ZK353.9, PITH domain-containing protein ZK353.9 in Caenorhabditis elegans [Q95ZI6]

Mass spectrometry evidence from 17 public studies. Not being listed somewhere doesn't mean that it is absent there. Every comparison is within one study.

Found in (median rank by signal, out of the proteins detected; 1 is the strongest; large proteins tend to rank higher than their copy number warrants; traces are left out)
adult worm [#1200 of 1900 (1 study)]
whole organism [#1800 of 4100 (6 studies, 920 to 2600)]
dauer larva [#1600 of 3100 (1 study)]
whole animal [#2600 of 5500 (2 studies, 2300 to 2900)]
gravid adult [#2100 of 3400 (1 study)]
whole body [#2600 of 5200 (6 studies, 1700 to 2900)]
L4 larva [#3000 of 6000 (1 study)]

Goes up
adult day 10 vs adult day 1 — single whole adult Caenorhabditis elegans worms — 4-fold (n=10)
adult day 5 vs adult day 1 — single whole adult Caenorhabditis elegans worms — 2.5-fold (n=11)
day 5 vs day 1 of adulthood, wild type — whole adult C. elegans worms — 1.9-fold (n=4)
day 15 vs day 1 of adulthood, wild type — whole adult C. elegans worms — 1.6-fold (n=4)
daf-2(e1370) vs wild type, both at day 15 of adulthood — whole adult C. elegans worms — 1.7-fold (n=4)

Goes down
L3 larvae (exiting dauer) vs dauer larvae — whole daf-2(e1370) mutant Caenorhabditis elegans larvae — 7.8-fold (n=3)